# Caenorhabditis elegans CELE_T04G9.7 – DUF148 domain-containing protein [Q9TXQ6]

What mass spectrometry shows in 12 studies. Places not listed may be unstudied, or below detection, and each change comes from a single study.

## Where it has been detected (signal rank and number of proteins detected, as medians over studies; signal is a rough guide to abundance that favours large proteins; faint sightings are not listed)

whole worm  no. 940 of 1400 (1 study)
whole organism  no. 1800 of 4500 (5 studies, 1600 to 2500)
whole animal  no. 2500 of 6000 (1 study)
whole body  no. 2500 of 5100 (4 studies, 2100 to 2900)

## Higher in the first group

whole adult C. elegans worms | day 5 vs day 1 of adulthood, wild type | 2.1× (n=4)
whole adult C. elegans worms | day 15 vs day 1 of adulthood, wild type | 2.6× (n=4)
whole adult Caenorhabditis elegans worms fed E. coli HT115 | adult day 12 vs adult day 2, both control RNAi | 3.7× (n=5)

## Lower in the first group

whole adult Caenorhabditis elegans worms fed E. coli HT115 | tif-1A RNAi vs control RNAi at adult day 12 | 2.3× (n=5)
whole wild-type Caenorhabditis elegans worms grown on E. coli | metformin (100 mM) vs untreated, in wild-type worms | 1.7× (n=3)

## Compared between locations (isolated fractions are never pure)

Caenorhabditis elegans | gonad vs intestine, tissue pooled from five worms | 4× higher (n=4)